Title: Homo sapiens GREM1 – Gremlin-1 [O60565]

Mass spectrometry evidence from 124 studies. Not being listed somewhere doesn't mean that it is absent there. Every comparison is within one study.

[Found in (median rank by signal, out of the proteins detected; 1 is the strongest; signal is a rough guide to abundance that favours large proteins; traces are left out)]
  3D bone model — rank 87 of 3300 (1 study)
  articular cartilage — rank 460 of 3800 (2 studies, 280 to 640)
  dental pulp stem cells — rank 520 of 4400 (1 study)
  lung fibroblasts on scaffold — rank 160 of 390 (1 study)
  Hs68 cells — rank 280 of 1200 (1 study)
  HFFF-TERT fibroblasts — rank 800 of 6900 (2 studies, 720 to 880)
  HFF-1 cells (Homo sapiens with Monkeypox virus) — rank 580 of 3000 (1 study)
  HFFF-TERT fibroblasts (Homo sapiens with Vaccinia virus) — rank 900 of 6900 (2 studies, 880 to 910)
  HFFF-TERT fibroblasts (Homo sapiens with human cytomegalovirus) — rank 1000 of 5800 (1 study)
  fibroblasts (Homo sapiens with Murine respirovirus) — rank 1200 of 7300 (1 study)
  foreskin fibroblasts — rank 1100 of 4900 (2 studies, 930 to 1200)
  bone marrow mesenchymal stem cells — rank 660 of 1700 (1 study)
  urinary bladder — rank 670 of 1600 (1 study)
  HFF-1 cells — rank 1100 of 4000 (3 studies, 510 to 2800)
  adipose-derived stem cells — rank 1100 of 3100 (1 study)
  gastric tumor stroma — rank 790 of 1500 (1 study)
  outer annulus fibrosus — rank 820 of 1500 (1 study)
  dermal fibroblasts — rank 1600 of 5700 (9 studies, middle half 720 to 2200)
  skin fibroblasts — rank 1500 of 4300 (6 studies, 1200 to 2200)
  fibroblasts — rank 1700 of 5700 (6 studies, 1100 to 2600)
  AC16 cells (Homo sapiens with Severe acute respiratory syndrome coronavirus 2) — rank 1500 of 4400 (1 study)
  articular chondrocytes — rank 2000 of 7200 (1 study)
  iPSC-derived astrocytes — rank 1900 of 6800 (2 studies, 350 to 3500)
  hTERT-BJ-5ta fibroblasts — rank 1200 of 2300 (1 study)
  BJ-5ta cells — rank 2100 of 6400 (1 study)
  IMR-90 cells — rank 2400 of 7500 (1 study)
  HFFF2 cells — rank 2300 of 6700 (1 study)
  cardiac fibroblasts — rank 1800 of 3900 (1 study)
  DKFZ-BT66 cells — rank 2300 of 5700 (1 study)
  HCA2 fibroblasts — rank 1300 of 2000 (1 study)
  cartilage chondrocytes — rank 1700 of 3100 (1 study)
  myoblasts (Homo sapiens with Zika virus) — rank 1800 of 3300 (1 study)
  coronary artery smooth muscle cells — rank 2000 of 3600 (2 studies, 1700 to 2200)
  mesangial cells — rank 2700 of 6800 (1 study)
  myoblasts — rank 1900 of 3400 (1 study)
  hepatic stellate cells — rank 2700 of 6400 (1 study)
  mesenchymal stem cells — rank 2000 of 3300 (3 studies, 1300 to 3400)
  HSMM-C3 cells — rank 2200 of 4100 (1 study)
  MRC-5 cells — rank 2100 of 3600 (2 studies, 490 to 3700)
  skin — rank 2300 of 4200 (2 studies, 2300 to 2400)
  hTERT RPE-1 cells — rank 3000 of 6100 (2 studies, 1900 to 4000)
  HK-2 cells (Homo sapiens with Severe acute respiratory syndrome coronavirus 2) — rank 2500 of 4300 (1 study)
  Tig120 fibroblasts — rank 2300 of 3500 (1 study)
  lentoid bodies — rank 3700 of 8700 (1 study)
  fibroblasts (Homo sapiens with Human betaherpesvirus 5) — rank 3300 of 6900 (1 study)
  meibomian gland carcinoma cells — rank 2500 of 3800 (1 study)
  HPNE cells — rank 2900 of 4900 (1 study)
  fibroblasts (Homo sapiens with human cytomegalovirus) — rank 3400 of 6600 (1 study)
  colorectal tumor — rank 3900 of 8000 (2 studies, 3300 to 4400)
  iPSC-derived endothelial cells — rank 3600 of 6700 (1 study)
  LX-2 cells — rank 3800 of 7300 (2 studies, 3400 to 4300)
  MRC-5 cells (Homo sapiens with Simian adenovirus Y25 with Severe acute respiratory syndrome coronavirus 2) — rank 3500 of 5900 (1 study)
  HFFF2 cells (Homo sapiens with Human betaherpesvirus 5) — rank 3800 of 6800 (1 study)
  gingival fibroblasts (Homo sapiens with Human alphaherpesvirus 1) — rank 3400 of 5200 (1 study)
  cancer-associated fibroblasts — rank 3800 of 6400 (1 study)
  embryoid bodies — rank 4600 of 9000 (1 study)
  HFFF-TERT fibroblasts (Homo sapiens with Human betaherpesvirus 5) — rank 4100 of 7000 (2 studies, 3700 to 4500)
  midbrain organoids — rank 4000 of 6300 (1 study)
  embryonic stem cells — rank 4900 of 9000 (1 study)
  1BR3-hTERT cells — rank 4600 of 7400 (1 study)
  osteoblasts — rank 4600 of 7100 (1 study)
  liver metastasis — rank 4900 of 7000 (1 study)
  SH-SY5Y cells — rank 5400 of 8400 (1 study)
  Merkel cell carcinoma xenograft tumor (Homo sapiens with Mus musculus) — rank 6300 of 11000 (1 study)
  head and neck squamous cell carcinoma tumor — rank 6300 of 9200 (1 study)

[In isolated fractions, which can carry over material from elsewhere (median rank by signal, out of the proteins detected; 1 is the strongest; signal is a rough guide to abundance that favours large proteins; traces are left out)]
  AC16 cells, extracellular vesicles — rank 30 of 2000 (1 study)
  mesenchymal stromal cells, extracellular vesicles — rank 100 of 2200 (1 study)
  pancreatic stellate cells, culture medium — rank 120 of 2100 (1 study)
  iPSC-derived cardiac fibroblast matrix, decellularized extracellular matrix — rank 200 of 5700 (1 study)
  HS-5 cells, culture medium — rank 150 of 1900 (1 study)
  dental pulp stem cells, culture medium — rank 190 of 2300 (1 study)
  bone marrow mesenchymal stem cells, culture medium — rank 120 of 870 (1 study)
  ASC52telo cells, extracellular vesicles — rank 270 of 3700 (1 study)
  mesenchymal stem cells, culture medium — rank 150 of 950 (1 study)
  stem cells from human exfoliated deciduous teeth, culture medium — rank 240 of 2100 (1 study)
  breast fibroblasts, extracellular vesicles — rank 190 of 1100 (1 study)
  endometrial stromal cells, culture medium — rank 150 of 620 (1 study)
  RPE-1 cells, cell-derived extracellular matrix — rank 240 of 1200 (1 study)
  engineered vascular tissue, ECM-enriched extract (guanidine) — rank 740 of 7800 (1 study)
  fibroblasts, organelles (Homo sapiens with Murine respirovirus) — rank 860 of 6700 (1 study)
  WI-26 fibroblasts, culture medium — rank 470 of 2000 (1 study)
  vascular smooth muscle cells, extracellular vesicles — rank 680 of 3900 (1 study)
  cancer-associated fibroblasts, culture medium — rank 700 of 4100 (1 study)
  3D bone model, culture medium — rank 580 of 2300 (1 study)
  fibroblasts, organelles — rank 1000 of 6700 (1 study)
  iPSC-derived astrocytes, extracellular vesicles (Homo sapiens with JC polyomavirus) — rank 770 of 3600 (1 study)
  bone marrow mesenchymal stromal cells, culture medium — rank 580 of 1900 (1 study)
  iPSC-derived astrocytes, extracellular vesicles — rank 810 of 3600 (1 study)
  engineered vascular tissue, soluble extract — rank 1500 of 8100 (1 study)
  IMR-90 cells, insoluble fraction — rank 1800 of 7300 (1 study)
  fibroblasts, nucleus (Homo sapiens with Murine respirovirus) — rank 2000 of 6600 (1 study)
  glioblastoma cells, mitochondria-associated membranes — rank 2200 of 7500 (1 study)

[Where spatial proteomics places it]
  peroxisome (UniProt gives secreted) — MRC-5 cells, fibroblasts
  mitochondrion (UniProt gives secreted) — SGBS adipocytes

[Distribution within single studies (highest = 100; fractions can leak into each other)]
  foreskin fibroblasts 100, embryoid bodies 4, induced pluripotent stem cells 3
  foreskin fibroblasts 100, embryoid bodies 25, embryonic stem cells 21
  foreskin fibroblasts 100, embryoid bodies 22, embryonic stem cells 15
  cancer-associated fibroblasts culture medium 100, colorectal cancer cell lines culture medium 18, lung cancer cell lines culture medium 17, pancreatic cancer cell lines culture medium 14

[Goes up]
  6 Gy irradiation (48 h) vs untreated, in PBRM1 knockout cells — human 1BR3-hTERT immortalized fibroblasts — 2.2x (n=2)
  osteogenic induction for 14 days vs growth medium (day 0), mock control cells — human ASC/TERT1 adipose-derived mesenchymal stem cells carrying an empty vector — 2.1x (n=3)
  embryoid bodies vs iPSCs — embryoid bodies differentiated from human hi12 iPSCs vs human hi12 induced pluripotent stem cells — 1.5x (n=3)
  embryoid body differentiation vs undifferentiated stem cells — embryoid bodies differentiated from human HS980 embryonic stem cells vs human HS980 embryonic stem cells — 1.4x (n=3)
  HSV-1 infection 48 h vs 0 h — human gingival fibroblasts cultured in vitro — 1.5x (n=3)
  PLD3 knockout vs wild type — human HMC3 microglia cells — 4.3x (n=3)
  ionizing radiation-induced senescence vs proliferating cells — human hTERT RPE-1 retinal pigment epithelial cells — 7.4x (n=4)
  pro-fibrotic conditions (no bFGF, higher seeding density) vs control (bFGF) — decellularized extracellular matrix deposited by iPSC-derived cardiac fibroblasts — 3x (n=3)
  iPSC-derived endothelial cells (day 21) vs undifferentiated iPSCs — human iPSC-derived endothelial cells vs human induced pluripotent stem cells — quantified only in iEC (n=3)
  TGF-β1 (24 h) vs untreated — culture medium of human kidney PDGFRβ+ mesenchymal cells — 1.8x (n=3)
  TGF-β1 (48 h) vs untreated — culture medium of human kidney PDGFRβ+ mesenchymal cells — 1.9x (n=3)
  TGF-β1 (72 h) vs untreated — culture medium of human kidney PDGFRβ+ mesenchymal cells — 2.1x (n=3)
  TGF-β1 (96 h) vs untreated — culture medium of human kidney PDGFRβ+ mesenchymal cells — 2.1x (n=3)
  TGF-β1 vs untreated — human LX-2 hepatic stellate cell line lysates — 2.9x (n=6)
  TGFb1 (20 ng/ml, 5 h) vs untreated, both with control siRNA — conditioned medium of immortalized Duchenne muscular dystrophy human myotubes — 3.9x (n=3)
  TGFb1 (20 ng/ml, 5 h) vs untreated, both with SETDB1 knockdown — conditioned medium of immortalized Duchenne muscular dystrophy human myotubes — 4.9x (n=3)
  palbociclib 6 days vs 2 days — human RPE1 cells arrested in G1 with palbociclib — 1.5x (n=3)
  aging vs control — human WI-38 fibroblast cells — 2.1x

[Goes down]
  osteogenic induction for 14 days vs growth medium (day 0), control shRNA cells — human ASC/TERT1 adipose-derived mesenchymal stem cells carrying a control shRNA vector — 1.9x (n=3)
  high-grade (degraded) vs low-grade (intact) cartilage from the same patients — chondrocytes freshly isolated from knee cartilage of people with osteoarthritis — 1.5x (n=68)
  rosiglitazone vs solvent control — adipocytes differentiated in culture from stromal vascular fraction cells of human subcutaneous adipose tissue — 4.1x (n=7)
  monkeypox virus infection (12 h) vs mock infection (12 h) — human HFF-1 foreskin fibroblast cells — 1.6x (n=5)
  monkeypox virus infection (24 h) vs mock infection (24 h) — human HFF-1 foreskin fibroblast cells — 2.9x (n=5)
  MVA infection (8 h) vs mock-infected — human HFFF-TERT telomerase-immortalised foreskin fibroblasts — 1.5x (n=2)
  MVA infection (12 h) vs mock-infected — human HFFF-TERT telomerase-immortalised foreskin fibroblasts — 1.6x (n=2)
  MVA infection (18 h) vs mock-infected — human HFFF-TERT telomerase-immortalised foreskin fibroblasts — 1.5x (n=2)
  MVA infection with cytosine arabinoside (18 h) vs mock-infected — human HFFF-TERT telomerase-immortalised foreskin fibroblasts — 1.4x (n=2)
  narciclasine (24 h) vs DMSO — human HMC3 microglial cells — 1.5x (n=3)
  replicative senescent vs proliferative, both ATP-supplemented — NP-40-insoluble fraction of human IMR90 lung fibroblasts — 1.6x (n=4)
  replicative senescent vs proliferative — NP-40-soluble fraction of human IMR90 lung fibroblasts — 1.6x (n=4)
  replicative senescent vs proliferative, both ATP-supplemented — NP-40-soluble fraction of human IMR90 lung fibroblasts — 1.9x (n=4)
  replicative senescent vs proliferative — total lysate of human IMR90 lung fibroblasts — 1.5x (n=4)
  serum starvation (0.01% FBS, 1 day) vs complete medium — proliferative early-passage human IMR90 lung fibroblasts — 1.7x (n=3)
  8 uM Bortezomib (4 h) vs untreated, proliferative cells — human IMR90 lung fibroblasts — 1.5x (n=4)
  iPSC 201B7 vs parental dermal fibroblasts — human induced pluripotent stem cells 201B7 vs human dermal fibroblasts HDF1388 in culture — quantified only in Fibroblasts (n=3)
  differentiation day 1 (24 h) vs proliferating myoblasts (day -1) — immortalized human KM155C25 skeletal muscle satellite cells — 1.9x (n=3)
  differentiation day 2 (48 h) vs proliferating myoblasts (day -1) — immortalized human KM155C25 skeletal muscle satellite cells — 2.4x (n=3)
  differentiation day 3 (72 h) vs proliferating myoblasts (day -1) — immortalized human KM155C25 skeletal muscle satellite cells — 2.9x (n=3)
  differentiation day 4 (96 h) vs proliferating myoblasts (day -1) — immortalized human KM155C25 skeletal muscle satellite cells — 3x (n=3)
  doxycycline-induced expanded PABPN1 (Ala16) vs vehicle — cytosolic fraction of human MB135 myoblasts with inducible PABPN1 Ala16 — 4.5x (n=3)
  IGF1 supplementation vs none, day 3 of differentiation — primary human myotubes differentiated in culture from skeletal muscle myoblasts in serum-free medium — 2.4x (n=4)
  IGF1 supplementation vs none, day 5 of differentiation — primary human myotubes differentiated in culture from skeletal muscle myoblasts in serum-free medium — 5x (n=4)
  IGF1 supplementation vs none, day 7 of differentiation — primary human myotubes differentiated in culture from skeletal muscle myoblasts in serum-free medium — 4.1x (n=4)
  IGF1 supplementation vs none, day 9 of differentiation — primary human myotubes differentiated in culture from skeletal muscle myoblasts in serum-free medium — 3.2x (n=4); this study has 3 more such comparisons
  SHP099 vs DMSO — conditioned medium of human pancreatic stellate cells — 1.7x (n=3)
  10 µM TBBPS vs DMSO (8 days) — in vitro differentiated human SGBS adipocytes — 1.8x (n=4)
  differentiation for 10 days vs undifferentiated, wild type — human SH-SY5Y neuroblastoma cells — 14x (n=3)

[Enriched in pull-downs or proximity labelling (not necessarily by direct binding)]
  miniTurbo-mCherry-p62 proximity labelling vs mCherry-p62 without miniTurbo — streptavidin pull-downs of biotinylated proteins from human RPE1 cells stably expressing mCherry-p62 — 3.1x (n=4)
  surface-biotinylated capture vs control capture, normoxia — streptavidin pull-downs from human U87MG glioma cells — quantified only in Surface normoxia (n=3)
  surface-biotinylated capture vs control capture, hypoxia — streptavidin pull-downs from human U87MG glioma cells — quantified only in Surface hypoxia (n=3)
  endocytosed biotinylated capture vs control capture, normoxia — streptavidin pull-downs from human U87MG glioma cells — quantified only in Endocytosed normoxia (n=3)
  endocytosed biotinylated capture vs control capture, hypoxia — streptavidin pull-downs from human U87MG glioma cells — quantified only in Endocytosed hypoxia (n=3)

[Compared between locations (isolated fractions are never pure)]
  CAF secretome vs colorectal cancer cell secretome — Homo sapiens culture medium — 3.4x higher (n=9)
  cultured fibroblasts vs cultured keratinocytes — Homo sapiens — quantified only in fibroblasts (n=5)
  fibroblasts vs iPSCs — Homo sapiens — 38x higher (n=3)
  foreskin fibroblasts vs H9 embryonic stem cells — Homo sapiens — 4.7x higher (n=3)
  foreskin fibroblasts vs HS980 embryonic stem cells — Homo sapiens — 6.8x higher (n=3)
  extracellular vesicle fraction vs soluble factor fraction — serum-free conditioned medium of human MRC5 lung fibroblasts — 4.6x lower (n=5)

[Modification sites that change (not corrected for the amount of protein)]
  S137 phosphorylation (O60565): 2 µM rosiglitazone vs solvent control — differentiated human SGBS adipocytes at day 12 — 16x lower (n=4)
  S44 phosphorylation (O60565): 2 µM rosiglitazone vs solvent control — differentiated human SGBS adipocytes at day 12 — 4.7x lower (n=4)
  S44 phosphorylation (O60565): differentiated adipocytes (solvent) vs preadipocytes — differentiated human SGBS adipocytes at day 12 vs human SGBS preadipocytes — 7.7x lower (n=4)
  S76 phosphorylation (O60565): 2 µM rosiglitazone vs solvent control — differentiated human SGBS adipocytes at day 12 — 3.7x lower (n=4)
  S76 phosphorylation (O60565): differentiated adipocytes (solvent) vs preadipocytes — differentiated human SGBS adipocytes at day 12 vs human SGBS preadipocytes — 4.3x lower (n=4)
  S77 phosphorylation (O60565): DYRK1A(WT)-SFB overexpression vs parental — human RPE-1 retinal pigment epithelial cells — 1.9x higher (n=4)
  S77 phosphorylation (O60565): kinase-dead DYRK1A(K188R)-SFB vs wild-type DYRK1A-SFB overexpression — human RPE-1 retinal pigment epithelial cells — 2x lower (n=4)
  S77 phosphorylation (O60565): 2 µM rosiglitazone vs solvent control — differentiated human SGBS adipocytes at day 12 — 2.2x lower (n=4)
  S77 phosphorylation (O60565): differentiated adipocytes (solvent) vs preadipocytes — differentiated human SGBS adipocytes at day 12 vs human SGBS preadipocytes — 7x lower (n=4)
  T47 phosphorylation (O60565): 2 µM rosiglitazone vs solvent control — differentiated human SGBS adipocytes at day 12 — 4.7x lower (n=4)